ARID4, AT-rich interactive domain-containing protein 4, Arabidopsis thaliana [Q6NQ79]

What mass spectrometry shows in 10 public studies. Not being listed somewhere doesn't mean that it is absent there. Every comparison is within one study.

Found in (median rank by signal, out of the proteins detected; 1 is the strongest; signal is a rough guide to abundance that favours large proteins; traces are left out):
- root: rank 2800 of 6200 (2 studies, 2500 to 3200)
- seed: rank 3300 of 7800 (1 study)

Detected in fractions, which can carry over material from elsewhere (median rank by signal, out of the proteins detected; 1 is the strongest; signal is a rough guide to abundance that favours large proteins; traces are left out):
- leaf nuclei, nuclear extract: rank 270 of 1600 (1 study)
- inflorescence, nuclei-enriched extract: rank 920 of 3200 (1 study)

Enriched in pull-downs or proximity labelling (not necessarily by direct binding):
- TRB3-GFP pull-down vs EDS1-GFP background control [anti-GFP pull-downs from nuclei-enriched extracts of leaves of transgenic Arabidopsis thaliana plants]: 2.7x (n=3)
- GBPL3-TurboID-3HA pull-down vs wild-type control pull-down [streptavidin pull-downs from biotin-treated 7-day-old Arabidopsis thaliana seedlings]: quantified only in GBPL3 bait (n=2)
- VRN1-FLAG line #37 IP vs IP in wild type without the transgene [anti-FLAG immunoprecipitates from crosslinked nuclei of Arabidopsis thaliana seedlings]: 3.7x (n=2)
- PININ-TurboID vs TurboID-YFP control [streptavidin pull-downs from 10-day-old Arabidopsis thaliana seedlings]: 5.3x (n=3)
- CHR4 pull-down vs YFP alone [GFP-trap pull-downs from nuclei of Arabidopsis thaliana shoot tissue]: 8.4x (n=3)